rbbp4-a – Histone-binding protein RBBP4-A, Xenopus laevis

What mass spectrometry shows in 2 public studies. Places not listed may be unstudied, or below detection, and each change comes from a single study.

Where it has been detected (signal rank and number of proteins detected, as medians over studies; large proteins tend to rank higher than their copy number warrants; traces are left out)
  oocytes | rank 2400 of 5100 (1 study)

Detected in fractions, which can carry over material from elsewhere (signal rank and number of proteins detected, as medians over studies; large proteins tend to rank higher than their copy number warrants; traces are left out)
  egg extract, chromatin | rank 79 of 1100 (1 study)

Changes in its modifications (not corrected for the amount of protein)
  T144 phosphorylation (O93377): Gwl depletion vs control antibody, at germinal vesicle breakdown [progesterone-matured Xenopus laevis oocytes injected with HA-TRIM21 mRNA]: quantified only in control GVBD (n=5)
  T146 phosphorylation (O93377): Gwl depletion vs control antibody, 4 h after germinal vesicle breakdown [progesterone-matured Xenopus laevis oocytes injected with HA-TRIM21 mRNA]: quantified only in control GVBD+4h (n=5)